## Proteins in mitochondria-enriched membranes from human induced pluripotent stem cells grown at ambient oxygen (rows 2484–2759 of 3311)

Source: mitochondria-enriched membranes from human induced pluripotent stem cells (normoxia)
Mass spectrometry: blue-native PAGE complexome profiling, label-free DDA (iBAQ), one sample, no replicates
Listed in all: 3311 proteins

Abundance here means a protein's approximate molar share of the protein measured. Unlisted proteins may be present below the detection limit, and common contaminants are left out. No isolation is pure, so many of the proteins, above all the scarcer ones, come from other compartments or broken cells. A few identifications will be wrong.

2484. RAVER1	12 ppm, usual location: nucleus and cytoplasm
2485. ARPC5L	12 ppm, usual location: cytoplasm and cytoskeleton
2486. UNC93B1	12 ppm, usual location: endoplasmic reticulum and endosome
2487. BOLA2	12 ppm, usual location: cytoplasm and nucleus
2488. PRKACA	12 ppm, usual location: cytoplasm and cell membrane
2489. WDHD1	12 ppm, usual location: nucleus and nucleoplasm
2490. SYVN1	12 ppm, usual location: endoplasmic reticulum
2491. ENO2	12 ppm, usual location: cytoplasm and cell membrane
2492. ARFIP1	12 ppm, usual location: Golgi
2493. STX1B	12 ppm, usual location: membrane and nucleus
2494. CUTA	12 ppm
2495. MARK2	12 ppm, usual location: cell membrane and cytoplasm
2496. NGRN	12 ppm, usual location: nucleus and secreted
2497. AAMP	12 ppm, usual location: cell membrane and cytoplasm
2498. ALKBH7	12 ppm, usual location: mitochondrion
2499. DNM1L	12 ppm, usual location: cytoplasm and cytosol
2500. RETREG3	12 ppm, usual location: endoplasmic reticulum
2501. KIF2C	12 ppm, usual location: cytoplasm and cytoskeleton
2502. NDUFV3	12 ppm, usual location: mitochondrion
2503. C1orf122	12 ppm
2504. FAM114A2	12 ppm
2505. COPS7B	12 ppm, usual location: cytoplasm and nucleus
2506. ABHD16A	12 ppm, usual location: membrane
2507. PDLIM5	12 ppm, usual location: postsynaptic density and presynapse
2508. PBDC1	12 ppm
2509. FAF1	11 ppm, usual location: nucleus
2510. ATP11A	11 ppm, usual location: cell membrane and early endosome
2511. PLCB3	11 ppm, usual location: cytoplasm and membrane
2512. BLVRB	11 ppm, usual location: cytoplasm
2513. WDR12	11 ppm, usual location: nucleus and nucleolus
2514. STX12	11 ppm, usual location: endosome membrane and Golgi
2515. RO60	11 ppm, usual location: cytoplasm
2516. MARCHF6	11 ppm, usual location: endoplasmic reticulum
2517. DAG1	11 ppm, usual location: secreted and extracellular space
2518. TYSND1	11 ppm, usual location: peroxisome
2519. CPSF7	11 ppm, usual location: nucleus and cytoplasm
2520. CENPF	11 ppm, usual location: cytoplasm and perinuclear region
2521. SHC1	11 ppm, usual location: cytoplasm and cell junction
2522. HTRA2	11 ppm, usual location: mitochondrion and endoplasmic reticulum
2523. DNPEP	11 ppm, usual location: cytoplasm
2524. TIAL1	11 ppm, usual location: nucleus and cytoplasm
2525. APOL2	11 ppm, usual location: cytoplasm
2526. BAG6	11 ppm, usual location: cytoplasm and cytosol
2527. GLB1	11 ppm, usual location: lysosome and cytoplasm
2528. PKN1	11 ppm, usual location: cytoplasm and nucleus
2529. SRP54	11 ppm, usual location: nucleus and cytoplasm
2530. DUSP23	11 ppm, usual location: cytoplasm and cytosol
2531. TPST2	11 ppm, usual location: Golgi
2532. IDE	11 ppm, usual location: cytoplasm and cytosol
2533. COQ3	11 ppm, usual location: mitochondrion
2534. THOC6	11 ppm, usual location: nucleus
2535. LRRC57	11 ppm, usual location: membrane
2536. HDGF	11 ppm, usual location: nucleus and cytoplasm
2537. PWP1	11 ppm, usual location: nucleus and nucleolus
2538. ATP1A2	11 ppm, usual location: membrane and cell membrane
2539. GDPD1	11 ppm, usual location: cytoplasm and membrane
2540. TRIP10	11 ppm, usual location: cytoplasm and cytoskeleton
2541. KRAS	11 ppm, usual location: cell membrane and endomembrane system
2542. GNAS	11 ppm, usual location: cell membrane and apical cell membrane
2543. SEC24B	11 ppm, usual location: cytoplasmic vesicle and copii-coated vesicle membrane
2544. SDC2	11 ppm, usual location: membrane
2545. IGF1R	11 ppm, usual location: cell membrane
2546. PFDN5	11 ppm, usual location: nucleus and cytoplasm
2547. PRXL2B	11 ppm
2548. LRRC47	11 ppm
2549. ADAM9	11 ppm, usual location: cell membrane and secreted
2550. PSPC1	11 ppm, usual location: nucleus and nucleolus
2551. EPS15L1	11 ppm, usual location: cell membrane and nucleus
2552. NPLOC4	11 ppm, usual location: cytoplasm and cytosol
2553. PTCD2	11 ppm, usual location: mitochondrion
2554. PEX16	11 ppm, usual location: peroxisome
2555. ADGRL2	11 ppm, usual location: postsynaptic cell membrane
2556. UTRN	11 ppm, usual location: postsynaptic cell membrane and cytoplasm
2557. SLC25A38	11 ppm, usual location: mitochondrion
2558. ARL6IP6	11 ppm, usual location: nucleus
2559. XPNPEP3	10 ppm, usual location: mitochondrion and cytoplasm
2560. AHCYL2/AHCYL1	10 ppm, usual location: cytoplasm and microsome
2561. SLC12A7	10 ppm, usual location: cell membrane
2562. TNN	10 ppm, usual location: secreted and extracellular space
2563. SMC1A	10 ppm, usual location: nucleus and chromosome
2564. ESD	10 ppm, usual location: cytoplasm and cytoplasmic vesicle
2565. MAP4	10 ppm, usual location: cytoplasm and cytoskeleton
2566. TMEM67	10 ppm, usual location: cell membrane and endoplasmic reticulum
2567. NCKAP1	10 ppm, usual location: cell membrane and cell projection
2568. CNPY4	10 ppm, usual location: secreted
2569. MCUB	10 ppm, usual location: mitochondrion
2570. TJP2	10 ppm, usual location: cell junction and adherens junction
2571. STARD7	10 ppm, usual location: mitochondrion
2572. ARID3A	10 ppm, usual location: nucleus and cytoplasm
2573. UBE2D1	10 ppm, usual location: cytoplasm
2574. NQO2	10 ppm, usual location: cytoplasm
2575. XPO7	10 ppm, usual location: cytoplasm and nucleus
2576. SPTBN1	10 ppm, usual location: cytoplasm and cytoskeleton
2577. SWAP70	10 ppm, usual location: cytoplasm and cell membrane
2578. CHD4	10 ppm, usual location: nucleus and cytoplasm
2579. DUS2	10 ppm, usual location: cytoplasm and endoplasmic reticulum
2580. NACC1	10 ppm, usual location: nucleus and cytoplasm
2581. EOGT	10 ppm, usual location: endoplasmic reticulum
2582. CPVL	10 ppm
2583. EEA1	10 ppm, usual location: cytoplasm and early endosome membrane
2584. STRN	10 ppm, usual location: cytoplasm and membrane
2585. PSME1	10 ppm
2586. GLT8D1	10 ppm, usual location: membrane
2587. SMU1	9.9 ppm, usual location: cytoplasm and nucleus
2588. BPNT1	9.9 ppm
2589. AFDN	9.9 ppm, usual location: cell junction and adherens junction
2590. PPP1CB	9.9 ppm, usual location: cytoplasm and nucleus
2591. GULP1	9.9 ppm, usual location: cytoplasm
2592. SEZ6L2	9.9 ppm, usual location: cell membrane and endoplasmic reticulum
2593. CDK5RAP1	9.8 ppm, usual location: mitochondrion
2594. MYH16	9.8 ppm
2595. PITRM1	9.8 ppm, usual location: mitochondrion
2596. OGA	9.8 ppm, usual location: nucleus and cytoplasm
2597. STXBP1	9.8 ppm, usual location: cytoplasm and cytosol
2598. TTYH1	9.7 ppm, usual location: cell membrane
2599. PRRC2A	9.7 ppm, usual location: cytoplasm and nucleus
2600. LAMA5	9.7 ppm, usual location: secreted and extracellular space
2601. KIF5C	9.7 ppm, usual location: cytoplasm and cytoskeleton
2602. KIRREL1	9.7 ppm, usual location: cell membrane
2603. ISOC1	9.7 ppm
2604. PFKL	9.7 ppm, usual location: cytoplasm
2605. MPC2	9.6 ppm, usual location: mitochondrion
2606. LUC7L	9.6 ppm
2607. SARS1	9.6 ppm, usual location: cytoplasm and nucleus
2608. CD40	9.6 ppm, usual location: cell membrane and secreted
2609. PPP1R7	9.6 ppm, usual location: nucleus
2610. HNRNPDL	9.6 ppm, usual location: nucleus and cytoplasm
2611. ADO	9.6 ppm
2612. GSK3A	9.5 ppm
2613. TRMT5	9.5 ppm, usual location: mitochondrion and nucleus
2614. GCAT	9.5 ppm, usual location: mitochondrion and nucleus
2615. PTBP3	9.4 ppm
2616. NBAS	9.4 ppm, usual location: cytoplasm and endoplasmic reticulum
2617. LYZ	9.4 ppm, usual location: secreted
2618. VLDLR	9.4 ppm, usual location: cell membrane and membrane
2619. CDH2	9.4 ppm, usual location: cell membrane and sarcolemma
2620. EXOSC2	9.4 ppm, usual location: cytoplasm and nucleus
2621. SLC27A4	9.4 ppm, usual location: endoplasmic reticulum
2622. SLC7A2	9.4 ppm, usual location: cell membrane
2623. CAMLG	9.4 ppm, usual location: endoplasmic reticulum
2624. PAIP1	9.3 ppm, usual location: cytoplasm
2625. TFB2M	9.3 ppm, usual location: mitochondrion
2626. CYFIP1/CYFIP2	9.3 ppm, usual location: cytoplasm and perinuclear region
2627. SRA1	9.3 ppm, usual location: nucleus and cytoplasm
2628. PKMYT1	9.3 ppm, usual location: endoplasmic reticulum and Golgi
2629. MFSD3	9.3 ppm, usual location: membrane
2630. MTA2	9.2 ppm, usual location: nucleus
2631. B4GAT1	9.2 ppm, usual location: Golgi
2632. STX16	9.2 ppm, usual location: Golgi and cytoplasm
2633. TLK2	9.2 ppm, usual location: nucleus and nucleoplasm
2634. ZW10	9.2 ppm, usual location: cytoplasm and endoplasmic reticulum
2635. GABRA3	9.2 ppm, usual location: postsynaptic cell membrane and cell membrane
2636. POLG	9.2 ppm, usual location: mitochondrion
2637. FURIN	9.2 ppm, usual location: Golgi and cell membrane
2638. BICD1	9.2 ppm, usual location: Golgi
2639. KDELR3	9.1 ppm, usual location: endoplasmic reticulum and Golgi
2640. DYNC1LI2	9.1 ppm, usual location: cytoplasm and cytoskeleton
2641. ILKAP	9.1 ppm, usual location: cytoplasm
2642. GTPBP3	9.1 ppm, usual location: mitochondrion and cytoplasm
2643. PXN	9 ppm, usual location: cytoplasm and cytoskeleton
2644. SMYD5	9 ppm, usual location: cytoplasm
2645. DNAJB1	9 ppm, usual location: cytoplasm and nucleus
2646. HDAC1	9 ppm, usual location: nucleus
2647. ABRAXAS2	9 ppm, usual location: cytoplasm and nucleus
2648. DHRS13	9 ppm, usual location: secreted
2649. SLC30A5	9 ppm, usual location: Golgi and cytoplasmic vesicle
2650. PGAP4	8.9 ppm, usual location: Golgi
2651. SPPL2B	8.9 ppm, usual location: cell membrane and Golgi
2652. POFUT1	8.9 ppm, usual location: endoplasmic reticulum
2653. NOP56	8.8 ppm, usual location: nucleus and nucleolus
2654. PKD2	8.8 ppm, usual location: cell projection and cilium membrane
2655. GNPNAT1	8.8 ppm, usual location: Golgi and endosome membrane
2656. MEAK7	8.8 ppm, usual location: membrane and cytoplasm
2657. FARSA	8.8 ppm, usual location: cytoplasm
2658. MAP2K2	8.8 ppm, usual location: cytoplasm and membrane
2659. UST	8.8 ppm, usual location: Golgi
2660. LIN28B	8.7 ppm, usual location: nucleus and nucleolus
2661. EPPK1	8.7 ppm, usual location: cytoplasm and cytoskeleton
2662. NUP214	8.7 ppm, usual location: nucleus and nuclear pore complex
2663. GOLPH3L	8.7 ppm, usual location: Golgi
2664. PRKAG1	8.6 ppm
2665. NRM	8.6 ppm, usual location: nucleus
2666. MAK16	8.6 ppm, usual location: nucleus and nucleolus
2667. TMEM259	8.5 ppm, usual location: endoplasmic reticulum
2668. FASTKD1	8.5 ppm, usual location: mitochondrion
2669. CTSZ	8.5 ppm, usual location: lysosome
2670. DDAH2	8.5 ppm, usual location: cytoplasm and mitochondrion
2671. MAN1B1	8.5 ppm, usual location: endoplasmic reticulum
2672. CUL5	8.5 ppm, usual location: nucleus
2673. ALDOC	8.5 ppm
2674. NIT2	8.5 ppm, usual location: cytoplasm
2675. NIPA2/NIPAL1	8.5 ppm, usual location: cell membrane and early endosome
2676. CGNL1	8.5 ppm, usual location: cell junction and tight junction
2677. CASK	8.4 ppm, usual location: nucleus and cytoplasm
2678. TAPBP	8.4 ppm, usual location: endoplasmic reticulum
2679. SPTAN1	8.4 ppm, usual location: cytoplasm and cytoskeleton
2680. LARP1	8.4 ppm, usual location: cytoplasm and cytoplasmic granule
2681. EPB41	8.4 ppm, usual location: cytoplasm and cytoskeleton
2682. BRK1	8.4 ppm, usual location: cytoplasm and cytoskeleton
2683. PEX1	8.3 ppm, usual location: cytoplasm and cytosol
2684. PLXDC2	8.3 ppm, usual location: membrane
2685. CTNNA2	8.3 ppm, usual location: cell membrane and cytoplasm
2686. THUMPD1	8.3 ppm
2687. PDE4D	8.3 ppm, usual location: apical cell membrane and cytoplasm
2688. MRC2	8.3 ppm, usual location: membrane
2689. PDCL3	8.3 ppm, usual location: cytoplasm and perinuclear region
2690. UPP1	8.3 ppm
2691. SKP1	8.3 ppm
2692. ACAT2	8.2 ppm, usual location: cytoplasm and cytosol
2693. CSTF3	8.2 ppm, usual location: nucleus
2694. TRMU	8.2 ppm, usual location: mitochondrion
2695. SYP	8.2 ppm, usual location: cytoplasmic vesicle and secretory vesicle
2696. GRB7	8.1 ppm, usual location: cytoplasm and cell junction
2697. ITFG1	8.1 ppm, usual location: secreted and membrane
2698. HARS1	8.1 ppm, usual location: cytoplasm
2699. CTBP1	8.1 ppm, usual location: cytoplasm and nucleus
2700. RRM2B	8.1 ppm, usual location: cytoplasm and nucleus
2701. MGAT1	8.1 ppm, usual location: Golgi and cytoplasm
2702. GCNT2	8.1 ppm, usual location: Golgi
2703. CADM4	8.1 ppm, usual location: membrane
2704. SLC19A2	8.1 ppm, usual location: cell membrane
2705. C22orf39	8.1 ppm, usual location: synapse and synaptic cleft
2706. SLC17A5	8.1 ppm, usual location: basolateral cell membrane and cytoplasmic vesicle
2707. WDR64	8.1 ppm
2708. ATP6V1F	8.1 ppm, usual location: cytoplasmic vesicle and secretory vesicle
2709. IMPA1	8 ppm, usual location: cytoplasm
2710. TOR1B	8 ppm, usual location: endoplasmic reticulum and nucleus
2711. GMPPA	8 ppm, usual location: cytoplasm
2712. NUDT10/NUDT11	8 ppm, usual location: cytoplasm
2713. HCFC1	8 ppm, usual location: cytoplasm and nucleus
2714. SLC39A8	8 ppm, usual location: cell membrane and lysosome
2715. TTC1	7.9 ppm
2716. HNRNPLL	7.9 ppm
2717. PLP1	7.9 ppm, usual location: cell membrane and myelin membrane
2718. NUP153	7.9 ppm, usual location: nucleus and nuclear pore complex
2719. VEZT	7.9 ppm, usual location: cell membrane and cell projection
2720. PMEL	7.9 ppm, usual location: endoplasmic reticulum and Golgi
2721. ACBD5	7.9 ppm, usual location: peroxisome
2722. DDX39A	7.8 ppm, usual location: nucleus and cytoplasm
2723. DNAJC7	7.8 ppm, usual location: cytoplasm and nucleus
2724. CANT1	7.8 ppm, usual location: endoplasmic reticulum and Golgi
2725. FTH1	7.8 ppm, usual location: cytoplasm and lysosome
2726. TENM3	7.8 ppm, usual location: cell membrane and cell projection
2727. MORF4L2	7.8 ppm, usual location: nucleus
2728. CLCN3/CLCN4	7.8 ppm, usual location: early endosome membrane and late endosome membrane
2729. SNAP29	7.8 ppm, usual location: cytoplasm and Golgi
2730. CZIB	7.8 ppm
2731. FKBP5	7.8 ppm, usual location: cytoplasm and nucleus
2732. AP3B1	7.8 ppm
2733. TBCD	7.8 ppm
2734. LMNA	7.7 ppm, usual location: nucleus and nucleoplasm
2735. ASNS	7.7 ppm
2736. GPR108	7.7 ppm, usual location: Golgi
2737. PLCXD1	7.7 ppm, usual location: cytoplasm
2738. SLC5A3	7.7 ppm, usual location: apical cell membrane and basolateral cell membrane
2739. STIM1	7.7 ppm, usual location: cell membrane and endoplasmic reticulum
2740. CLTB	7.7 ppm, usual location: cytoplasmic vesicle membrane and membrane
2741. CDCA5	7.6 ppm, usual location: nucleus and chromosome
2742. MYH2/MYH8	7.6 ppm, usual location: cytoplasm and myofibril
2743. CYP27A1	7.6 ppm, usual location: mitochondrion
2744. SEPTIN8	7.6 ppm, usual location: cytoplasm and cytoskeleton
2745. CD200	7.6 ppm, usual location: cell membrane
2746. CLDND1	7.6 ppm, usual location: cell junction and tight junction
2747. NT5DC1	7.6 ppm
2748. CRELD2	7.6 ppm, usual location: endoplasmic reticulum
2749. EIF2AK3	7.5 ppm, usual location: endoplasmic reticulum
2750. DLGAP5	7.5 ppm, usual location: nucleus and cytoplasm
2751. GDI1	7.5 ppm, usual location: cytoplasm and Golgi
2752. CMAS	7.5 ppm, usual location: nucleus
2753. MTERF4	7.5 ppm, usual location: mitochondrion
2754. AUH	7.4 ppm, usual location: mitochondrion
2755. ORAI1	7.4 ppm, usual location: cell membrane and basolateral cell membrane
2756. KCTD5	7.4 ppm, usual location: cytoplasm and cytosol
2757. PAFAH2	7.3 ppm, usual location: cytoplasm and membrane
2758. MINPP1	7.3 ppm, usual location: endoplasmic reticulum and secreted
2759. TNFRSF8	7.3 ppm, usual location: cell membrane and cytoplasm